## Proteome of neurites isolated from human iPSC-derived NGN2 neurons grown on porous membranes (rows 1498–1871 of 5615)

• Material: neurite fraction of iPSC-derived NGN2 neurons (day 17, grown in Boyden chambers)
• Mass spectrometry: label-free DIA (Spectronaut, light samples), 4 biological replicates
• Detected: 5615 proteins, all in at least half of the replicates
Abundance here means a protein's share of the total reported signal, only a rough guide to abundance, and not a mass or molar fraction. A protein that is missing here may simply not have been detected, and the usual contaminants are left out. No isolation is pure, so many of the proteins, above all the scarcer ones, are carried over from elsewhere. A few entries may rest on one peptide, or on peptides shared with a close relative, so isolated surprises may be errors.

Gene	Share (ppm)	Detected in
PDE2A	86	4/4
GAA	86	4/4
SCN3B	86	4/4
LRSAM1	86	4/4
C2CD5	86	4/4
ROBO2	86	4/4
MRPS7	86	4/4
ARHGAP35	86	4/4
ABCE1	85	4/4
RDH14	85	4/4
VPS52	85	4/4
MPST	85	4/4
DDX3X	85	4/4
MRPL19	85	4/4
MAP2K6	85	4/4
EMD	85	4/4
HSPA12A	85	4/4
GNAI1	85	4/4
PSPH	85	4/4
RP2	85	4/4
SEC11A	85	4/4
AASS	85	4/4
RTF1	84	4/4
BAIAP2	84	4/4
UMPS	84	4/4
EFNB3	84	4/4
PPP2R5C	84	4/4
ATG5	84	4/4
CRKL	84	4/4
GALK1	84	4/4
LARP7	84	3/4
SKIC2	84	4/4
MDC1	84	4/4
SAMD14	84	4/4
AP3B2	84	4/4
SBF1	84	4/4
DIP2B	84	4/4
TUBB8	84	4/4
GNS	84	4/4
PFDN4	84	4/4
PLXNA1	84	4/4
KCTD15	84	4/4
PLXNB1	84	4/4
PCBP2	83	4/4
MRPL22	83	4/4
TOM1	83	4/4
NUDT5	83	4/4
RABGGTA	83	4/4
TENM4	83	4/4
EIF2S3	83	4/4
FABP3	83	4/4
FAF1	83	4/4
SV2B	83	4/4
CLU	83	4/4
DIP2C	83	4/4
AFG2B	83	4/4
LYPLA2	83	4/4
DOCK7	83	4/4
ADSL	82	4/4
ALDH1B1	82	4/4
HDAC6	82	4/4
PSMA3	82	4/4
CARM1	82	4/4
SLC25A46	82	4/4
MRPL11	82	4/4
UBTF	82	2/4
PAG1	82	4/4
NEGR1	82	4/4
ALDH3A2	82	4/4
RDH11	82	4/4
RPL27A	82	4/4
LPCAT1	81	4/4
IST1	81	4/4
ZNF428	81	4/4
RAE1	81	4/4
DNAJC13	81	4/4
NARS2	81	4/4
PTPRS	81	4/4
FAHD1	81	4/4
UQCRH	81	4/4
CAB39	81	4/4
SLC5A6	81	4/4
CNTNAP2	81	4/4
CCDC124	81	4/4
SBDS	81	4/4
EFR3B	81	4/4
NCK2	81	4/4
NDUFS4	81	4/4
STRAP	80	4/4
SETD1A	80	2/4
PAXBP1	80	3/4
RANGAP1	80	4/4
SRPRB	80	4/4
MFF	80	4/4
NPM1	80	4/4
RPS3	80	4/4
PCNP	80	4/4
NDUFB5	80	4/4
LYRM7	79	4/4
ITGA7	79	4/4
RPL22	79	4/4
NR1I2	79	3/4
GSK3B	79	4/4
COPE	79	4/4
LMNA	79	4/4
DERL1	79	4/4
DPCD	79	4/4
AP1S1	79	4/4
ARAP3	79	4/4
ARHGEF12	79	4/4
MACROD1	79	4/4
MICALL1	79	4/4
MRPL13	79	4/4
DNPH1	79	4/4
CAMK2D	78	4/4
CHMP7	78	4/4
COPS7A	78	4/4
PPP2R2A	78	4/4
CIAPIN1	78	4/4
PPP1R2	78	3/4
TBCK	78	4/4
NDUFA1	78	3/4
VPS18	78	4/4
SCFD1	78	4/4
NDUFB8	78	4/4
FKBP8	78	4/4
RARS1	78	4/4
PDCD10	78	4/4
PDXK	77	4/4
BCAR1	77	4/4
CTTNBP2NL	77	4/4
ARF5	77	4/4
MLEC	77	4/4
BCKDHA	77	4/4
LRBA	77	4/4
MTHFD1L	77	4/4
IGBP1	77	4/4
SLC9A6	77	4/4
PITPNA	77	4/4
WDR91	77	4/4
RPL12	77	4/4
NSMF	77	3/4
ME3	77	4/4
DMXL2	77	4/4
CRYZL1	77	4/4
TPM1	76	4/4
IAH1	76	4/4
EFL1	76	4/4
RAI1	76	3/4
MADD	76	4/4
FNBP1	76	4/4
DCTN5	76	4/4
PGRMC2	76	4/4
PGP	76	4/4
NMT1	76	4/4
ATP6AP1	76	4/4
XPO1	76	4/4
MARK3	76	4/4
REEP1	75	4/4
XPOT	75	4/4
GOLGA7B	75	4/4
SHOC2	75	4/4
CRTC1	75	4/4
SCN3A	75	4/4
RIMS1	75	4/4
DCAKD	75	4/4
ARPC1B	75	4/4
TES	75	4/4
PYM1	75	4/4
RELCH	75	4/4
HTT	75	4/4
CLIC4	75	4/4
EML2	75	4/4
EML1	75	4/4
USP7	75	4/4
MTX1	75	4/4
NRBP1	74	4/4
RPS25	74	4/4
GTPBP1	74	4/4
SAMSN1	74	4/4
PRMT8	74	4/4
RRAS2	74	4/4
PCDH10	74	4/4
REEP5	74	4/4
APLP1	74	4/4
RABGAP1	74	4/4
KBTBD11	74	4/4
SEC24C	74	4/4
ITFG1	74	4/4
CEP41	74	4/4
WIPI2	74	4/4
KATNA1	74	4/4
PITPNM2	73	4/4
PPP1R18	73	4/4
DENR	73	4/4
UBA5	73	4/4
BCL2L13	73	4/4
PDK1	73	4/4
LRP1	73	4/4
GCDH	73	4/4
PITPNC1	73	4/4
MEP1A	73	3/4
MRPL9	73	4/4
CAPN7	73	4/4
SNX15	73	4/4
GPC1	72	4/4
PICALM	72	4/4
ERLIN2	72	4/4
MVP	72	4/4
PRNP	72	4/4
SIRT3	72	4/4
HNRNPA3	72	4/4
COASY	72	4/4
ATP2B3	72	4/4
MARK1	72	4/4
MAP2K7	72	4/4
DARS2	72	4/4
RPL14	72	4/4
NCSTN	72	4/4
PLXNB2	72	4/4
SLC17A6	72	4/4
PDE4D	72	4/4
TMEM132A	71	4/4
OCIAD2	71	4/4
CHMP2A	71	4/4
STRN4	71	4/4
MAGI1	71	4/4
AP3D1	71	4/4
PTPRO	71	4/4
SMDT1	71	4/4
BTF3L4	71	4/4
RPS16	71	4/4
GSTM2	71	4/4
ALDH16A1	71	4/4
MRPS34	71	4/4
DNAJC11	71	4/4
PYCR2	71	4/4
MPC2	71	4/4
DCTN6	71	4/4
EPN1	71	4/4
RAPGEF2	70	4/4
CMAS	70	3/4
RUNDC3A	70	4/4
PLXNA3	70	4/4
COX17	70	4/4
GMPPB	70	4/4
MAPK10	70	4/4
TNPO3	70	4/4
EMC1	70	4/4
CRBN	69	4/4
TBCA	69	4/4
KCTD8	69	4/4
MCCC2	69	4/4
TJP1	69	4/4
MRPL23	69	4/4
HADH	69	4/4
TM9SF4	69	4/4
EIF5B	69	4/4
ASPM	69	3/4
RMDN1	69	4/4
COPS6	69	4/4
HMOX2	69	4/4
STT3B	69	4/4
CCDC22	69	4/4
PAK5	69	4/4
SELENOO	69	4/4
ADCY9	69	4/4
NEDD4L	69	4/4
KGD4	69	4/4
LSM3	69	4/4
MRPL34	69	4/4
RNF114	69	4/4
TBCC	69	4/4
PCBD1	68	4/4
DCC	68	4/4
CFAP36	68	2/4
HELZ2	68	4/4
RPS13	68	4/4
SEMA6D	68	4/4
UBE2V2	68	4/4
LIG1	68	2/4
MFN2	68	4/4
ARL15	68	4/4
GLTP	68	4/4
NBEA	68	4/4
CKAP4	68	4/4
ST14	68	4/4
GOLGA7	68	4/4
CPT2	68	4/4
TXNDC12	68	4/4
CHMP4B	67	4/4
WDR7	67	4/4
SLAIN2	67	4/4
LRRFIP2	67	4/4
PBDC1	67	4/4
ATG2B	67	4/4
TMX1	67	4/4
PSMD14	67	4/4
MAPK8	67	4/4
VPS16	67	4/4
UBTD2	67	4/4
PPID	67	4/4
PAK1IP1	67	2/4
MTHFD2	67	4/4
PIP4K2C	67	4/4
GNPDA1	67	4/4
GALE	67	4/4
CLGN	67	4/4
VPS13C	67	4/4
PRPF4	66	4/4
TMEM160	66	4/4
PHACTR4	66	4/4
PPP2R2D	66	4/4
DHODH	66	4/4
ASAP1	66	4/4
CCDC93	66	4/4
PRUNE1	66	4/4
IQSEC1	66	4/4
PDPK1	66	4/4
GET4	66	4/4
CNBP	66	4/4
ANKRD13A	66	4/4
TBCE	66	4/4
HNRNPH1	66	4/4
MRPS28	66	4/4
LARS2	66	4/4
CNOT1	66	4/4
CPOX	66	4/4
MRPS11	66	4/4
OSTC	66	4/4
ERGIC1	66	4/4
TBC1D10A	66	4/4
RAI14	66	4/4
APP	66	4/4
NRXN1	66	4/4
SLC7A6	66	4/4
WBP2	66	4/4
CDK9	66	2/4
EMC4	66	4/4
ARPP19	65	4/4
OLFM1	65	4/4
DDHD2	65	4/4
EPB41	65	4/4
PA2G4	65	4/4
VIPAS39	65	4/4
ZDHHC5	65	4/4
RPSA	65	4/4
SNX6	65	4/4
MRPL17	65	4/4
MEMO1	65	4/4
SYT9	65	4/4
HMGCS1	65	4/4
EIF2B5	65	4/4
TRAPPC1	65	4/4
SMPD4	65	4/4
HS1BP3	65	4/4
PDHX	65	4/4
ACOT1	65	4/4
ALDOC	64	4/4
RHOC	64	4/4
PRPSAP2	64	4/4
RPL7	64	4/4
SNRPD3	64	4/4
SNRPE	64	4/4
RPL6	64	4/4
NTPCR	64	4/4
PPP1R21	64	4/4
EIF3B	64	4/4
RPS11	64	4/4
PPP1CB	64	4/4
RAB22A	64	4/4
PCDHA4	64	4/4
EPM2AIP1	64	4/4
PHF14	64	4/4